Glycerate kinase family protein (SAUSA300_0726) in Staphylococcus aureus

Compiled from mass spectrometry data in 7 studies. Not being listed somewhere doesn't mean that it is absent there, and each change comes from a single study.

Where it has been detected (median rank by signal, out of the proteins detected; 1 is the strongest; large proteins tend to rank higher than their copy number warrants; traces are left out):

- cultured cells [no. 590 of 1400 (7 studies, 540 to 840)]

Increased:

- 16 h vs 3 h of growth — cells of Staphylococcus aureus USA300 LAC grown in TSB — 1.8× (n=4)
- growth on bovine serum vs growth on BHI — Staphylococcus aureus JE2 (MRSA) cultures grown on agar — 2× (n=5)

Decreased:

- growth in milk vs growth on bovine serum — Staphylococcus aureus JE2 (MRSA) cultures grown on agar — 2.1× (n=5)